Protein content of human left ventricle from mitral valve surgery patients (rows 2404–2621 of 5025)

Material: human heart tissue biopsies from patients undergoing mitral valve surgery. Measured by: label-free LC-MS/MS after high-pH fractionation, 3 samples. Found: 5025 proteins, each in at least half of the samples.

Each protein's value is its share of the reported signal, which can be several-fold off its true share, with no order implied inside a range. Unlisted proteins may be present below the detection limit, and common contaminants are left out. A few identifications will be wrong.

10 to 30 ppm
- AASDHPPT – L-aminoadipate-semialdehyde dehydrogenase-phosphopantetheinyl transferase
- ABCB10 – ATP-binding cassette sub-family B member 10, mitochondrial
- ABHD16A – Phosphatidylserine lipase ABHD16A
- ABI1 – Abl interactor 1
- ABR – Active breakpoint cluster region-related protein
- AC073896.1 – Uncharacterized protein
- ACAD11 – Acyl-CoA dehydrogenase family member 11
- ACOX3 – Peroxisomal acyl-coenzyme A oxidase 3
- ACSL6 – acyl-CoA synthetase long-chain family member 6
- ADO – 2-aminoethanethiol dioxygenase
- ADRM1 – Proteasomal ubiquitin receptor ADRM1
- AFDN – Afadin
- AIP – AH receptor-interacting protein
- AKAP9 – A-kinase anchor protein 9
- AKR1C2 – Aldo-keto reductase family 1 member C2
- ALPK3 – Alpha-protein kinase 3
- APP – Amyloid-beta precursor protein
- ARFIP1 – Arfaptin-1
- ARMCX1 – Armadillo repeat-containing X-linked protein 1
- ATL2 – Atlastin-2
- ATP1B3 – Sodium/potassium-transporting ATPase subunit beta-3
- ATP6V1C1 – V-type proton ATPase subunit C 1
- ATP6V1D – V-type proton ATPase subunit D
- BCLAF1 – Bcl-2-associated transcription factor 1
- BOLA3 – BolA-like protein 3
- BROX – BRO1 domain-containing protein BROX
- BST2 – Bone marrow stromal antigen 2
- BTF3L4 – Transcription factor BTF3 homolog 4
- BZW1 – eIF5-mimic protein 2
- C1QB – complement component 1, q subcomponent, B chain
- C1S – Complement C1s subcomponent
- CAPZA1 – F-actin-capping protein subunit alpha-1
- CCDC47 – PAT complex subunit CCDC47
- CCDC50 – Coiled-coil domain-containing protein 50
- CD2AP – CD2-associated protein
- CD44 – CD44 antigen
- CDH5 – Cadherin-5
- CDS2 – Phosphatidate cytidylyltransferase 2
- CHID1 – Chitinase domain-containing protein 1
- CHMP2B – Charged multivesicular body protein 2b
- CISD2 – CDGSH iron-sulfur domain-containing protein 2
- CLEC14A – C-type lectin domain family 14 member A
- CNN2 – Calponin-2
- COA1 – Cytochrome c oxidase assembly factor 1 homolog
- COL28A1 – Collagen alpha-1(XXVIII) chain
- COMMD1 – COMM domain-containing protein 1
- COPZ1 – Coatomer subunit zeta-1
- CPB2 – Carboxypeptidase B2
- CSK – Tyrosine-protein kinase CSK
- CSNK1A1 – casein kinase 1, alpha 1
- CSTF2 – Cleavage stimulation factor subunit 2
- CTSA – cathepsin A
- CTSF – Cathepsin F
- CTSL – Procathepsin L
- CYFIP1 – Cytoplasmic FMR1-interacting protein 1
- DCAF6 – DDB1- and CUL4-associated factor 6
- DDX60 – Probable ATP-dependent RNA helicase DDX60
- DGUOK – Deoxyguanosine kinase, mitochondrial
- DIP2C – Disco-interacting protein 2 homolog C
- DNAJA1 – DnaJ homolog subfamily A member 1
- DNAJB11 – DnaJ homolog subfamily B member 11
- DPYSL4 – Dihydropyrimidinase-related protein 4
- DRG2 – Developmentally-regulated GTP-binding protein 2
- DYNLT1 – Dynein light chain Tctex-type 1
- ECM1 – Extracellular matrix protein 1
- EEF1E1 – Eukaryotic translation elongation factor 1 epsilon-1
- EIF6 – Eukaryotic translation initiation factor 6
- EMC2 – ER membrane protein complex subunit 2
- EPB41L3 – Band 4.1-like protein 3
- EPM2A – Laforin
- EPM2AIP1 – EPM2A-interacting protein 1
- EPS15 – Epidermal growth factor receptor substrate 15
- EXOC2 – Exocyst complex component 2
- EXOC5 – Exocyst complex component 5
- EXOC6B – Exocyst complex component 6B
- EXOC8 – Exocyst complex component 8
- FAM114A1 – Protein NOXP20
- FBLIM1 – Filamin-binding LIM protein 1
- FLAD1 – FAD synthase
- FLII – Protein flightless-1 homolog
- FN3KRP – Ketosamine-3-kinase
- FRY – Protein furry homolog
- FUS – RNA-binding protein FUS
- FXR2 – RNA-binding protein FXR2
- GALE – UDP-glucose 4-epimerase
- GLIPR2 – Golgi-associated plant pathogenesis-related protein 1
- GLUL – Glutamine synthetase
- GMDS – GDP-mannose 4,6 dehydratase
- GMPS – GMP synthase [glutamine-hydrolyzing]
- GOLGA3 – Golgin subfamily A member 3
- GOSR2 – Golgi SNAP receptor complex member 2
- GUCY1A1 – Guanylate cyclase soluble subunit alpha-1
- HAX1 – HCLS1-associated protein X-1
- HCLS1 – Hematopoietic lineage cell-specific protein
- HNMT – Histamine N-methyltransferase
- HNRNPF – Heterogeneous nuclear ribonucleoprotein F
- HPCAL1 – Hippocalcin-like protein 1
- HPR – Haptoglobin-related protein
- HS1BP3 – HCLS1-binding protein 3
- IFI16 – Gamma-interferon-inducible protein 16
- IGBP1 – Immunoglobulin-binding protein 1
- INPPL1 – Phosphatidylinositol 3,4,5-trisphosphate 5-phosphatase 2
- ITGA9 – Integrin alpha-9
- ITGB5 – Integrin beta-5
- ITPA – Inosine triphosphate pyrophosphatase
- KANK3 – KN motif and ankyrin repeat domain-containing protein 3
- KIF13A – Kinesin-like protein KIF13A
- LAMTOR2 – Ragulator complex protein LAMTOR2
- LARP1 – La-related protein 1
- LRSAM1 – E3 ubiquitin-protein ligase LRSAM1
- MAGOHB – Protein mago nashi homolog 2
- MAN2C1 – Alpha-mannosidase 2C1
- MCAT – Malonyl-CoA-acyl carrier protein transacylase, mitochondrial
- MFAP2 – Microfibrillar-associated protein 2
- MPP1 – 55 kDa erythrocyte membrane protein
- MPV17 – Mitochondrial inner membrane protein Mpv17
- MRC2 – C-type mannose receptor 2
- MRPL18 – Large ribosomal subunit protein uL18m
- MRPL20 – Large ribosomal subunit protein bL20m
- MRPL21 – Large ribosomal subunit protein bL21m
- MRPL23 – Large ribosomal subunit protein uL23m
- MT1X – Metallothionein-1X
- MTCH1 – Mitochondrial carrier homolog 1
- MTFR1L – Mitochondrial fission regulator 1-like
- MTUS2 – Microtubule-associated tumor suppressor candidate 2
- MYO9B – Unconventional myosin-IXb
- NARS2 – Asparaginyl-tRNA synthetase
- NCLN – BOS complex subunit NCLN
- NDUFAF3 – NADH dehydrogenase [ubiquinone] 1 alpha subcomplex assembly factor 3
- NDUFB2 – NADH dehydrogenase [ubiquinone] 1 beta subcomplex subunit 2, mitochondrial
- NFKB1 – Nuclear factor NF-kappa-B p105 subunit
- NMT1 – Glycylpeptide N-tetradecanoyltransferase 1
- NPPA – Natriuretic peptides A
- NRDC – Nardilysin
- NXF1 – Nuclear RNA export factor 1
- OXA1L – Mitochondrial inner membrane protein OXA1L
- P4HA1 – Prolyl 4-hydroxylase subunit alpha-1
- P4HA2 – Prolyl 4-hydroxylase subunit alpha-2
- PARS2 – Probable proline--tRNA ligase, mitochondrial
- PDCD6 – Programmed cell death protein 6
- PET100 – Protein PET100 homolog, mitochondrial
- PIK3CB – Phosphatidylinositol 4,5-bisphosphate 3-kinase catalytic subunit beta isoform
- PKIA – cAMP-dependent protein kinase inhibitor alpha
- PLCD1 – 1-phosphatidylinositol 4,5-bisphosphate phosphodiesterase delta-1
- PLVAP – Plasmalemma vesicle-associated protein
- PLXNB2 – Plexin-B2
- PNP – Purine nucleoside phosphorylase
- PON2 – Serum paraoxonase/arylesterase 2
- PPFIBP1 – Liprin-beta-1
- PPOX – Protoporphyrinogen oxidase
- PPP1R1A – Protein phosphatase 1 regulatory subunit 1A
- PPP6C – Serine/threonine-protein phosphatase 6 catalytic subunit
- PREB – Guanine nucleotide-exchange factor SEC12
- PRKAA1 – 5'-AMP-activated protein kinase catalytic subunit alpha-1
- PRKN – E3 ubiquitin-protein ligase parkin
- PSMF1 – Proteasome inhibitor PI31 subunit
- PTGES3L-AARSD1 – PTGES3L-AARSD1 readthrough
- PTK2 – Focal adhesion kinase 1
- RAB5C – Ras-related protein Rab-5C
- RABEP2 – Rab GTPase-binding effector protein 2
- RABGAP1 – Rab GTPase-activating protein 1
- RANGAP1 – Ran GTPase-activating protein 1
- RBBP4 – Histone-binding protein RBBP4
- RBM38/RBM24 – RNA-binding protein 38
- RILP – Rab-interacting lysosomal protein
- RPL23 – Large ribosomal subunit protein uL14
- RPS24 – Small ribosomal subunit protein eS24
- RPS26 – Small ribosomal subunit protein eS26
- RPS27L – Ribosomal protein eS27-like
- SAA4 – Serum amyloid A-4 protein
- SCAMP1 – Secretory carrier-associated membrane protein 1
- SCLY – Selenocysteine lyase
- SCN5A – sodium channel, voltage-gated, type V, alpha subunit
- SCO2 – Protein SCO2 homolog, mitochondrial
- SEC23IP – SEC23-interacting protein
- SEPTIN5 – Septin-5
- SETD7 – Histone-lysine N-methyltransferase SETD7
- SKIC8 – Superkiller complex protein 8
- SLC2A4 – Solute carrier family 2, facilitated glucose transporter member 4
- SMIM20 – Small integral membrane protein 20
- SPCS2 – Signal peptidase complex subunit 2
- SPON1 – Spondin-1
- SQSTM1 – Sequestosome-1
- SRP68 – Signal recognition particle subunit SRP68
- STAU1 – Double-stranded RNA-binding protein Staufen homolog 1
- STT3B – Dolichyl-diphosphooligosaccharide--protein glycosyltransferase subunit STT3B
- SULT1A2 – Sulfotransferase 1A2
- SUPT5H – Transcription elongation factor SPT5
- SURF1 – Surfeit locus protein 1
- SYF2 – Pre-mRNA-splicing factor SYF2
- SYT1 – Synaptotagmin-1
- TARS3 – Threonine--tRNA ligase 2, cytoplasmic
- TECR – Very-long-chain enoyl-CoA reductase
- TECRL – Trans-2,3-enoyl-CoA reductase-like
- TESC – Calcineurin B homologous protein 3
- THSD4 – Thrombospondin type-1 domain-containing protein 4
- TIGAR – Fructose-2,6-bisphosphatase TIGAR
- TMED9 – Transmembrane emp24 domain-containing protein 9
- TMEM205 – Transmembrane protein 205
- TMX4 – Thioredoxin-related transmembrane protein 4
- TNXB – Tenascin-X
- TOMM22 – Mitochondrial import receptor subunit TOM22 homolog
- TRA2B – Transformer-2 protein homolog beta
- TRAPPC6B – Trafficking protein particle complex subunit 6B
- TRIM63 – E3 ubiquitin-protein ligase TRIM63
- TRMT11 – tRNA (guanine(10)-N(2))-methyltransferase TRMT11
- TSC22D1 – TSC22 domain family protein 1
- TTLL12 – Tubulin--tyrosine ligase-like protein 12
- U2AF2 – Splicing factor U2AF 65 kDa subunit
- UBE2G1 – Ubiquitin-conjugating enzyme E2 G1
- UBE2K – Ubiquitin-conjugating enzyme E2 K
- UFM1 – Ubiquitin-fold modifier 1
- UNG – Uracil-DNA glycosylase
- USP10 – Ubiquitin carboxyl-terminal hydrolase 10
- WASF2 – Actin-binding protein WASF2
- WDFY1 – WD repeat and FYVE domain-containing protein 1
- WDR82 – WD repeat-containing protein 82
- WNK1 – Serine/threonine-protein kinase WNK1